**Pseudomonas putida Lipid A deacylase (pagL-II) [Q88I47]**

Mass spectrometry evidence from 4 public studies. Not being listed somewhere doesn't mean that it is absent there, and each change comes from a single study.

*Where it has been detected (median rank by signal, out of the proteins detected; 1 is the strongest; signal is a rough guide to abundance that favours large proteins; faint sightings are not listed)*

* cultured cells	#890 of 2600 (4 studies, 400 to 1100)

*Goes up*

* 0.2 mM NaF vs no NaF in crcB deletion, in Pseudomonas putida KT2440 cells in early exponential growth: 1.8× (n=3)

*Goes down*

* CRISPRi PP_0368+PP_0751+PP_4189 vs control strain, in Pseudomonas putida KT2440 CRISPRi strains engineered for isoprenol production: 2.3× (n=3)
* CRISPRi PP_0751+PP_0814+PP_4189 vs control strain, in Pseudomonas putida KT2440 CRISPRi strains engineered for isoprenol production: 1.6× (n=3)